Rattus norvegicus Tbc1d2b (TBC1 domain family, member 2B)

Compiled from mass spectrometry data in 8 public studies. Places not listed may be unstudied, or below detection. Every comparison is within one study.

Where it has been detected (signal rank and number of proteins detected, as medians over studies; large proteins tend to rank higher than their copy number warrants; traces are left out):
- lung: no. 3200 of 7600 (2 studies, 3000 to 3400)
- heart: no. 4200 of 6700 (1 study)
- glomerulus: no. 4200 of 6200 (1 study)
- kidney: no. 4700 of 7600 (2 studies, 4600 to 4800)

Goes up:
- Tbx18 transduction vs GFP transduction, in neonatal rat ventricular myocytes in culture: 1.4-fold (n=5)

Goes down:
- angiotumoroid (tumor cells plus microvascular fragments) vs tumor cell spheroid, in angiotumoroids of primary rat breast tumor cells co-cultured with adipose-derived microvascular fragments in low-attachment culture vs spheroids of primary rat breast tumor cells grown in low-attachment culture: quantified only in Tumor spheroid (n=4)
- angiotumoroid (tumor cells plus microvascular fragments) vs microvascular fragment spheroid, in angiotumoroids of primary rat breast tumor cells co-cultured with adipose-derived microvascular fragments in low-attachment culture vs spheroids of rat adipose-derived microvascular fragments grown in low-attachment culture: quantified only in MVF spheroid (n=4)